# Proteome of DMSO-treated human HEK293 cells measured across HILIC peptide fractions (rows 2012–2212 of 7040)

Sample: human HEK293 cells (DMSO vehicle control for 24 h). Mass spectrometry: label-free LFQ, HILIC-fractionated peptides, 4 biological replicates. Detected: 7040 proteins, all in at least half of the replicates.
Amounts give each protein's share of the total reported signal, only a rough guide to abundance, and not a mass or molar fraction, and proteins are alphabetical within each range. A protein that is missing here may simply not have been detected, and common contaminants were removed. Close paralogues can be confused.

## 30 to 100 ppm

- ABCC1
- ABHD14B
- ACOT2
- AIF1L
- AKAP1
- AKT1S1
- AKTIP
- ANKFY1
- ANXA7
- AP3M1
- ARF4
- ARFGAP1
- ATP2B1
- ATP6V1F
- ATP6V1H
- BDH2
- BDP1
- BTAF1
- CASP3
- CC2D1A
- CCDC12
- CCNK
- CD2BP2
- CDC73
- CDH2
- CDK2
- CHMP2B
- CIAO1
- CIRBP
- CMBL
- CMC1
- CNOT9
- COPS7B
- COPS8
- CRTAP
- CTSC
- CUL4A
- CYFIP2
- DDX54
- DENR
- DHCR24
- DHX38
- DIMT1
- DNAJB6
- DNASE2
- DPYSL3
- DSC2
- ECPAS
- EEF1A2
- EGLN1
- EIF1AD
- EIF2B5
- EXOSC1
- EXOSC10
- EXOSC7
- FADD
- FLNC
- FMR1
- GLMN
- GNPDA1
- GNPNAT1
- GOLGA4
- GPATCH4
- GSS
- HAUS6
- HCCS
- HDAC2
- HEBP2
- HELZ
- HEXA
- HGH1
- HM13
- HMGN3
- HTT
- IGBP1
- IGF2R
- ILK
- INPP5F
- IRF2BP2
- IST1
- KLC2
- KNSTRN
- KRI1
- KRT19
- LACTB2
- LIG1
- LIG3
- LIN7A
- MACROD1
- MAIP1
- MAPK3
- MARCHF5
- MCRIP1
- METAP1
- MFAP1
- MMUT
- MPC2
- MPDU1
- MRPL14
- MRPL16
- MRPL38
- MRPL50
- MRPL9
- MRPS2
- MRPS31
- MRPS35
- MRPS7
- MTA1
- MTPAP
- MTX1
- MYCBP
- NAA25
- NADK2
- NAE1
- NCSTN
- NECAP2
- NGDN
- NOL10
- NOL11
- NOP53
- NUCB2
- NUP54
- PBK
- PDCD2L
- PDS5B
- PEX14
- PGP
- PHAX
- PI4K2A
- PLOD2
- POLA2
- POLR1A
- POLR1E
- POLR1G
- POP1
- PPIE
- PPIG
- PPP1R10
- PPT1
- PRC1
- PREP
- PRKACA
- PRKRA
- PTP4A2
- PTPN1
- PTPRF
- PURA
- PWP1
- RAB21
- RAB35
- RAB9A
- RAD21
- RBL1
- RBM34
- RNASEH2A
- RPRD1A
- RPRD1B
- RRAS2
- RRBP1
- RRP8
- SCFD1
- SEC61A1
- SERPINB6
- SH3BGRL
- SHTN1
- SIN3A
- SIPA1L2
- SLC4A1AP
- SOAT1
- SPTBN2
- SPTLC1
- SSR1
- STT3B
- STX12
- STX7
- SUPT4H1
- THOC1
- THOC3
- TIPRL
- TMED2
- TMEM131
- TMEM263
- TNPO3
- TRA2A
- TRAM1
- TRMT1
- TSPAN3
- TSR3
- UBA3
- UBE2T
- UBE3C
- UNG
- USP25
- USP47
- UTP11
- VAC14
- WDR36
- WDR82
- ZC3HAV1
- ZNF512
- ZSCAN18